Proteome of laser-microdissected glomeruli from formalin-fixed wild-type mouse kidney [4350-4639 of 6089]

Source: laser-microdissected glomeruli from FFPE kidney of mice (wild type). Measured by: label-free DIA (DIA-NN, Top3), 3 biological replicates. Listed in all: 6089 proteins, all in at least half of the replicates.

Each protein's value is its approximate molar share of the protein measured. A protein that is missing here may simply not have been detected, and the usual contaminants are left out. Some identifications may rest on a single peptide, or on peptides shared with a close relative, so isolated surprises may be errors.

rank	symbol	share (ppm)	seen in
4350	Itpka	22	3/3
4351	Ilkap	22	3/3
4352	Pbx2/Pbx1	22	3/3
4353	Pxk	22	3/3
4354	Baz2a	22	3/3
4355	Ivns1abp	22	3/3
4356	Cnot3	22	3/3
4357	Dcaf11	22	3/3
4358	Dnajc1	22	3/3
4359	Scai	22	3/3
4360	Ppfibp2	22	3/3
4361	Stx2	22	3/3
4362	Nectin2	22	3/3
4363	Zw10	22	3/3
4364	Gtf2f2	22	3/3
4365	Nos3	22	3/3
4366	Rprd2	22	3/3
4367	Celsr2	22	3/3
4368	Sfr1	22	3/3
4369	Eef1e1	22	2/3
4370	Recql	22	3/3
4371	Exosc5	22	3/3
4372	Mrpl54	22	3/3
4373	Cep112	22	3/3
4374	Lage3	22	2/3
4375	Igfbp5	22	3/3
4376	Lpcat1	22	3/3
4377	Csnk2b	22	3/3
4378	Efemp2	22	3/3
4379	Ythdc2	22	3/3
4380	Ube4a	22	3/3
4381	Thg1l	22	3/3
4382	P2rx4	22	3/3
4383	Trmu	22	3/3
4384	Cyp27a1	22	3/3
4385	Gata3	22	3/3
4386	Rasa3	22	3/3
4387	Notch1/Notch3	22	3/3
4388	Dcaf8	22	3/3
4389	Uqcr10	22	3/3
4390	Mthfr	21	3/3
4391	Dtna	21	3/3
4392	Fgfr1/Fgfr3	21	2/3
4393	Rab28	21	3/3
4394	Dpy19l1	21	3/3
4395	Arhgap6	21	3/3
4396	Epb41l4a	21	3/3
4397	Med13	21	3/3
4398	Exosc9	21	2/3
4399	Ascc3	21	3/3
4400	Tatdn1	21	3/3
4401	Naaa	21	3/3
4402	Tsc2	21	3/3
4403	Becn1	21	3/3
4404	Mug1/Mug2	21	3/3
4405	Fkrp	21	3/3
4406	Usp15	21	3/3
4407	Nr2f6	21	3/3
4408	Actr1b	21	3/3
4409	Lrrc36	21	3/3
4410	Hax1	21	2/3
4411	Ndufaf4	21	3/3
4412	Rcor3	21	3/3
4413	Chm	21	3/3
4414	Phf23	21	3/3
4415	Mast4	21	3/3
4416	Mafg	21	3/3
4417	Sh3kbp1	21	3/3
4418	Clec1a	21	2/3
4419	Tbl1x	21	3/3
4420	Filip1l	21	3/3
4421	Mtrf1l	21	3/3
4422	Akr1c13	21	3/3
4423	Tmlhe	21	3/3
4424	Hexa	21	3/3
4425	Clns1a	21	3/3
4426	Man2b2	21	3/3
4427	Slc23a1	21	3/3
4428	Cers6	21	3/3
4429	Spats2l	21	3/3
4430	Gpalpp1	21	3/3
4431	Selenof	21	3/3
4432	Arhgap21	21	3/3
4433	Pgghg	21	3/3
4434	Cgn	21	3/3
4435	Mcrip2	21	3/3
4436	Q9D9H8	21	3/3
4437	Fgf1	21	3/3
4438	Dock11	21	3/3
4439	Slc25a51	21	3/3
4440	Btf3l4	21	3/3
4441	Prkcb	21	2/3
4442	Riox2	21	3/3
4443	Inpp5d	21	3/3
4444	Tmem63a	21	3/3
4445	Ppme1	21	3/3
4446	Niban1	21	3/3
4447	Ehmt1	21	3/3
4448	Plscr4	21	3/3
4449	Ptprb	21	3/3
4450	Map3k20	21	3/3
4451	Snx33	21	3/3
4452	Prkab1	21	3/3
4453	Pitpnm2	21	3/3
4454	Manba	21	3/3
4455	Mrps34	21	2/3
4456	Odf2	21	3/3
4457	Bles03	21	3/3
4458	Ltv1	21	3/3
4459	Bcl10	21	3/3
4460	Malt1	21	2/3
4461	Ddx50	21	3/3
4462	Uck2	21	3/3
4463	Pak3	21	3/3
4464	Msto1	21	3/3
4465	Scel	21	3/3
4466	Kif9	20	3/3
4467	Washc5	20	3/3
4468	Sars2	20	3/3
4469	Taf11	20	3/3
4470	Dip2a	20	3/3
4471	Camsap3	20	3/3
4472	Plrg1	20	3/3
4473	Osbpl5	20	3/3
4474	Tdrd5	20	3/3
4475	Lmtk2	20	3/3
4476	Hmcn1	20	3/3
4477	Mmab	20	3/3
4478	Dusp28	20	3/3
4479	Gigyf1	20	3/3
4480	Slc27a4	20	3/3
4481	Mrpl16	20	3/3
4482	Rabgef1	20	2/3
4483	Eif3m	20	2/3
4484	Pitpnm1	20	3/3
4485	Gyg1	20	3/3
4486	Gipc3	20	3/3
4487	Laptm4a	20	3/3
4488	Cox7a2l	20	3/3
4489	Wdsub1	20	3/3
4490	Mtco1	20	3/3
4491	Ascc1	20	3/3
4492	Pelo	20	3/3
4493	Arhgap45	20	3/3
4494	Nosip	20	3/3
4495	Ppip5k1	20	2/3
4496	Ngly1	20	3/3
4497	Uhrf2	20	3/3
4498	Prkch	20	3/3
4499	Fam193a	20	3/3
4500	Reln	20	3/3
4501	Ssh3	20	3/3
4502	Atp6v0a2	20	3/3
4503	Synrg	20	3/3
4504	Tdg	20	3/3
4505	Itpk1	20	3/3
4506	Nup54	20	3/3
4507	Alg2	20	3/3
4508	Ap3m1	20	3/3
4509	Dis3	20	3/3
4510	Mecom/Prdm16	20	2/3
4511	Apob	20	3/3
4512	Ddx41	20	3/3
4513	Phf21a	20	3/3
4514	H2-Ab1	20	3/3
4515	Elac1	20	3/3
4516	Arhgap12	20	3/3
4517	Ccsap	20	3/3
4518	Map2	20	3/3
4519	Calcoco1	20	3/3
4520	Mrto4	20	3/3
4521	Nup50	20	3/3
4522	Ptcd3	20	3/3
4523	Irf9	20	3/3
4524	Rptor	20	3/3
4525	Yipf6	20	2/3
4526	Brd7	20	3/3
4527	Bloc1s3	20	3/3
4528	Abcc1	20	3/3
4529	Rapgef2	20	3/3
4530	Nek7	20	3/3
4531	Carmil1	20	3/3
4532	Ube2z	20	2/3
4533	Nelfb	20	3/3
4534	Ppie	20	3/3
4535	Adck5	20	3/3
4536	Rybp	20	3/3
4537	Cep170b	20	3/3
4538	Enpp6	20	3/3
4539	Arih2	20	3/3
4540	Mbd3	20	3/3
4541	Rab34	20	3/3
4542	Mrpl4	20	3/3
4543	Adcy9	20	2/3
4544	Q5EBG8	20	3/3
4545	Mrpl17	20	3/3
4546	Cdc42bpg	20	3/3
4547	Nckipsd	20	3/3
4548	Cog7	20	3/3
4549	Sphk2	20	3/3
4550	Top3b	20	3/3
4551	Dhrsx	20	2/3
4552	Pih1d1	20	3/3
4553	Phrf1	20	3/3
4554	Fut8	20	3/3
4555	Rhbg	20	2/3
4556	Mrpl9	19	3/3
4557	Sorl1	19	3/3
4558	Hdac2	19	2/3
4559	Vamp4	19	3/3
4560	Egfr	19	3/3
4561	Tubgcp3	19	3/3
4562	Ctso	19	3/3
4563	Mrpl40	19	3/3
4564	Znf148	19	3/3
4565	Cldn15	19	3/3
4566	Tent4b	19	3/3
4567	Loxl1	19	3/3
4568	Usp46	19	3/3
4569	Ndufaf3	19	3/3
4570	Nek1	19	3/3
4571	Ifih1	19	3/3
4572	Col26a1	19	3/3
4573	Gga3	19	3/3
4574	Tab1	19	3/3
4575	Prkce	19	3/3
4576	Rrs1	19	3/3
4577	Cdh6	19	3/3
4578	Armc6	19	3/3
4579	Vps8	19	3/3
4580	Ints3	19	3/3
4581	Nemp1	19	3/3
4582	Frmd5	19	3/3
4583	Cyfip2	19	3/3
4584	Sbf1	19	3/3
4585	Kpna1/Kpna6	19	3/3
4586	Emb	19	3/3
4587	Maea	19	3/3
4588	Ampd1/Ampd3	19	3/3
4589	Zc3h13	19	3/3
4590	Rtf2	19	3/3
4591	Hpca/Ncald	19	3/3
4592	Npc2	19	3/3
4593	Myo19	19	3/3
4594	Psd3	19	3/3
4595	Cetn2	19	3/3
4596	Rbl2	19	3/3
4597	Cyp4a10	19	3/3
4598	Dennd5b	19	3/3
4599	Xxylt1	19	3/3
4600	Agpat1	19	3/3
4601	Kat7	19	3/3
4602	Ctr9	19	3/3
4603	Ube2h	19	3/3
4604	Tmem192	19	3/3
4605	Cnpy3	19	3/3
4606	Prr15	19	3/3
4607	Mrpl55	19	3/3
4608	Hikeshi	19	3/3
4609	Pla2g15	19	3/3
4610	Rgs3	19	3/3
4611	Tbc1d15	19	3/3
4612	Zdhhc17	19	3/3
4613	Dcaf5	19	3/3
4614	Tyk2	19	3/3
4615	Pde3a	19	3/3
4616	Exoc6b	19	3/3
4617	Tapt1	19	3/3
4618	Slco3a1	19	3/3
4619	Lsm2	19	3/3
4620	Fgd4	19	3/3
4621	Ap1m2	19	3/3
4622	Gca	19	2/3
4623	Ddx20	19	3/3
4624	Abca9/Abca8a	19	3/3
4625	Vps53	19	3/3
4626	Kif16b	19	3/3
4627	Aacs	19	3/3
4628	Slc6a20b/Slc6a20a	19	2/3
4629	Rps5	19	3/3
4630	Tmem254	19	3/3
4631	Qrsl1	19	3/3
4632	Trim65	19	3/3
4633	Wwox	19	3/3
4634	Prpf38b	18	3/3
4635	Mtres1	18	3/3
4636	Riok3	18	2/3
4637	St3gal1	18	3/3
4638	Ccdc92	18	3/3
4639	Daam1	18	3/3